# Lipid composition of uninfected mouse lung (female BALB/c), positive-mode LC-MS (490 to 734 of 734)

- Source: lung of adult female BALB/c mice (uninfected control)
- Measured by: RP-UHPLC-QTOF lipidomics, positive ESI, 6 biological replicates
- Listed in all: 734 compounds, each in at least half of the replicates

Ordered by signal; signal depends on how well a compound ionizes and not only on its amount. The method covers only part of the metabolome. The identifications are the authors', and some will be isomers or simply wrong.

| Rank | Compound |
| --- | --- |
| 490 | PE O-18:1_20:3 |
| 491 | FA 33:0 |
| 492 | TG 16:0_15:0_18:1 |
| 493 | Cer 18:0;O2/18:0 |
| 494 | FA 18:4;O |
| 495 | TG 18:1_4:0_16:0 |
| 496 | TG 16:0_16:0_17:1 |
| 497 | TG 16:0_17:0_16:1 |
| 498 | PE O-16:1_16:1 |
| 499 | FA 24:1 |
| 500 | TG 16:0_16:1_17:1 |
| 501 | PC O-40:4 |
| 502 | FA 19:0 |
| 503 | SM 18:2;O2/23:0 |
| 504 | PE 18:1_18:1 |
| 505 | PE 19:1_24:0 |
| 506 | PC 42:5 |
| 507 | TG 14:0_14:0_18:2 |
| 508 | TG 14:0_14:1_18:1 |
| 509 | TG 12:0_14:0_6:0 |
| 510 | Cer 18:1;O2/20:0 |
| 511 | TG 12:0_18:2_16:0 |
| 512 | TG 16:0_12:0_18:2 |
| 513 | PC 40:1 |
| 514 | TG 14:0_16:1_16:1 |
| 515 | TG 14:0_18:2_14:0 |
| 516 | MG 18:2 |
| 517 | TG 15:1_15:1_16:0 |
| 518 | PC 34:4 |
| 519 | SM 18:2;O2/18:0 |
| 520 | PI 18:0_18:2 |
| 521 | TG 18:1_16:1_12:0 |
| 522 | CAR 14:0 |
| 523 | PC 42:2 |
| 524 | PC 35:0 |
| 525 | LPC 20:3 |
| 526 | TG 18:1_18:3_18:1 |
| 527 | SM 18:0;O2/22:0 |
| 528 | PE O-18:1_18:2 |
| 529 | TG 16:1_18:3_18:2 |
| 530 | PC 42:3 |
| 531 | PC O-30:0 |
| 532 | TG 16:1_18:4_18:1 |
| 533 | TG 14:0_12:0_18:1 |
| 534 | TG 16:0_14:1_14:0 |
| 535 | PC 36:5 |
| 536 | PE O-20:1_22:5 |
| 537 | TG 16:0_12:0_16:1 |
| 538 | SM 18:2;O2/25:0 |
| 539 | TG 16:0_4:0_18:1 |
| 540 | FA 24:0 |
| 541 | TG 14:0_14:1_16:0 |
| 542 | LPE 22:5 |
| 543 | TG 18:2_18:1_16:3 |
| 544 | TG 14:0_16:1_14:0 |
| 545 | LPC 20:5 |
| 546 | TG 18:2_18:3_16:1 |
| 547 | TG 16:0_10:0_18:1 |
| 548 | TG 20:4_16:1_16:1 |
| 549 | TG 14:0_14:0_16:1 |
| 550 | PE 38:8 |
| 551 | PC 40:3 |
| 552 | TG 18:2_16:0_18:4 |
| 553 | PC 42:1 |
| 554 | SM 18:1;O2/17:0 |
| 555 | TG 12:0_10:0_14:0 |
| 556 | SM 18:1;O2/19:0 |
| 557 | PC 39:6 |
| 558 | PE O-20:1_20:4 |
| 559 | TG 18:0_16:1_10:0 |
| 560 | SM 18:1;O2/26:1 |
| 561 | CAR 18:2 |
| 562 | PG 22:5_16:0 |
| 563 | Cer 18:1;O2/19:0 |
| 564 | SM 18:1;O2/25:0 |
| 565 | TG 18:0_18:1_18:0 |
| 566 | TG 18:1_18:0_18:0 or TG 18:1_20:0_16:0 |
| 567 | TG 18:1_16:0_20:0 |
| 568 | FA 22:1 |
| 569 | DG 16:1_18:2 |
| 570 | PC 38:7 |
| 571 | LPC 22:5 |
| 572 | PC 18:0_20:5 |
| 573 | TG 18:1_16:0_4:0 |
| 574 | Cer 18:2;O2/22:0 |
| 575 | DG 18:0_18:1 |
| 576 | PE O-20:2_18:1 |
| 577 | PC 22:0_16:0 |
| 578 | FA 17:1 |
| 579 | SM 18:0;O2/20:0 |
| 580 | PC 19:2_18:3 |
| 581 | PE O-18:3_20:4 |
| 582 | HexCer 18:1;O2/24:0 |
| 583 | TG 12:0_12:0_18:0 |
| 584 | Cer 18:0;O2/24:1 |
| 585 | TG 10:0_14:0_18:0 |
| 586 | Cer 18:1;O2/23:0 |
| 587 | TG 12:0_14:0_16:0 |
| 588 | TG 10:0_16:0_16:0 |
| 589 | TG 14:0_14:0_14:0 |
| 590 | FA 18:1;O |
| 591 | PC O-36:2 |
| 592 | FAHFA 2:0/20:4 |
| 593 | Cer 18:0;O2/20:0 |
| 594 | PC O-30:1 |
| 595 | PG 16:0_22:5 |
| 596 | PG 20:0_18:5 |
| 597 | PG 18:1_20:4 |
| 598 | PE 16:0_16:1 |
| 599 | TG 16:0_8:0_12:0 |
| 600 | TG 16:0_4:0_16:0 |
| 601 | Cer 18:1;O2/18:0 |
| 602 | Cer 18:0;O2/18:1 |
| 603 | DG 14:0_18:1 |
| 604 | PC 32:3 |
| 605 | SM 18:2;O2/22:1 |
| 606 | SM 41:0;O2 |
| 607 | PG 16:0_16:1 |
| 608 | PI 16:0_20:4 |
| 609 | TG 16:0_16:0_4:0 |
| 610 | TG 16:0_10:0_10:0 |
| 611 | PI 32:0 |
| 612 | TG 14:0_12:0_18:0 or TG 16:0_14:0_14:0 |
| 613 | DG 16:0_18:3 |
| 614 | TG 16:0_12:0_16:0 |
| 615 | Cer 18:0;O2/25:0 |
| 616 | PC 40:0 |
| 617 | PC 22:6_22:6 |
| 618 | TG 12:0_12:0_12:0 |
| 619 | TG 14:0_18:0_12:0 |
| 620 | LPS 18:0 |
| 621 | TG 14:0_16:0_14:0 |
| 622 | TG 6:0_18:2_16:0 |
| 623 | TG 18:2_18:4_16:0 |
| 624 | TG 16:1_8:0_16:1 |
| 625 | HexCer 18:1;O2/22:0 |
| 626 | LPG 16:0 |
| 627 | TG 14:0_14:0_16:0 |
| 628 | TG 18:1_16:1_6:0 |
| 629 | CAR 4:0 |
| 630 | TG 18:1_18:1_4:0 |
| 631 | FA 16:1;O |
| 632 | MG 22:6 |
| 633 | CAR 16:1 |
| 634 | SM 51:0;O2 |
| 635 | PC 39:4 |
| 636 | PC 29:0 |
| 637 | MG 20:3 |
| 638 | PG 18:1_18:2 |
| 639 | PC 36:6 |
| 640 | PC 42:10 |
| 641 | Cer 16:0;O2/18:2 |
| 642 | PI 16:0_18:2 |
| 643 | DG 17:0_20:4 |
| 644 | LPC 17:0 |
| 645 | Cer 18:2;O2/16:0 |
| 646 | DG 16:0_16:0 |
| 647 | TG 16:0_18:0_16:0 or TG 16:0_17:0_17:0 |
| 648 | TG 16:0_16:0_18:0 |
| 649 | LPC 22:4 |
| 650 | PG 18:0_20:4 |
| 651 | PE O-18:1_22:3 |
| 652 | PE O-18:0_22:4 |
| 653 | LPE 18:0 |
| 654 | PS 40:2 |
| 655 | PI 16:0_22:5 |
| 656 | PI 22:5_16:0 |
| 657 | SM 18:1;O2/14:0 |
| 658 | Cer 18:0;O2/22:0 |
| 659 | Cer 18:0;O2/24:0 |
| 660 | Cer 18:2;O2/20:0 |
| 661 | Cer 18:2;O2/25:0 |
| 662 | PE O-16:1_16:0 |
| 663 | Cer 19:0;O2/24:2 |
| 664 | PS 38:6 |
| 665 | LPC 20:2 |
| 666 | LPE 22:4 |
| 667 | Cer 18:1;O2/17:0 |
| 668 | PG 18:1_22:6 |
| 669 | BMP 18:1_22:6 |
| 670 | PI 18:0_22:6 |
| 671 | PE O-18:0 |
| 672 | PI 16:0_22:6 |
| 673 | PI 34:1 |
| 674 | CAR 20:4 |
| 675 | BMP 22:6_22:6 |
| 676 | LPC 19:0 |
| 677 | HexCer 18:1;O2/16:0 |
| 678 | PG 22:6_22:6 |
| 679 | FA 13:0 |
| 680 | PI 18:1_20:4 |
| 681 | PI 20:4_18:1 |
| 682 | PI 36:3 |
| 683 | Cer 18:1;O2/25:0 |
| 684 | Cer 18:0;O2/25:1 |
| 685 | Cer 18:2;O2/26:1 |
| 686 | SM 18:0;O2/24:0 |
| 687 | LPC 14:0 |
| 688 | Cer 18:1;O2/26:0 |
| 689 | CAR 20:1 |
| 690 | PG 16:0_20:5 |
| 691 | Cer 18:0;O2/26:1 |
| 692 | PE O-16:0 |
| 693 | LPE 16:0 |
| 694 | Cer 18:0;O2/16:0 |
| 695 | LPC 24:0 |
| 696 | FA 36:0 |
| 697 | Cer 18:2;O2/24:2 |
| 698 | PG 18:2_22:6 |
| 699 | PG 22:6_18:2 |
| 700 | BMP 18:2_22:6 |
| 701 | Cer 18:1;O2/14:0 |
| 702 | CAR 20:0 |
| 703 | Cer 18:2;O2/18:0 |
| 704 | PE 32:0 |
| 705 | LPC 20:0 |
| 706 | LPC 20:1 |
| 707 | FA 18:1 |
| 708 | FAHFA 2:0/22:0 |
| 709 | FA 14:0;O |
| 710 | PS 21:2_18:1 |
| 711 | LPE O-16:1 or LPE P-16:0 |
| 712 | FA 20:4 |
| 713 | FA 12:2;O |
| 714 | CAR 14:1 |
| 715 | FA 20:1 |
| 716 | PG 14:0_16:0 |
| 717 | CAR 6:0 |
| 718 | MG 20:4 |
| 719 | LPE O-18:1 or LPE P-18:0 |
| 720 | CAR 12:0 |
| 721 | LPE 18:1 |
| 722 | CE 22:6 |
| 723 | PG 20:4_22:6 |
| 724 | CE 18:2 |
| 725 | FA 12:1;O |
| 726 | PG 20:4_20:4 |
| 727 | Cer 18:1;O2/15:0 |
| 728 | PI 18:0_22:5 |
| 729 | BMP 20:4_22:6 |
| 730 | Cer 18:1;O2/21:0 |
| 731 | FA 20:2 |
| 732 | FA 20:5 |
| 733 | LPI 18:0 |
| 734 | PC O-36:3 |